== Autophagy protein 5 (ATG5), Chlorocebus sabaeus ==

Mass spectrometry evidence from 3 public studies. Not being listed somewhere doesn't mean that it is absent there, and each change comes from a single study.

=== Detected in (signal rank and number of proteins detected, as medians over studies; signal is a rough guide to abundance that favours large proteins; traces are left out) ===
  Vero E6 cells; #1400 of 5100 (2 studies, 1300 to 1500)
  Vero E6 cells (Chlorocebus sabaeus with Severe acute respiratory syndrome coronavirus 2); #1500 of 5200 (2 studies, 1300 to 1700)
  COS-7 cells; #5300 of 7900 (1 study)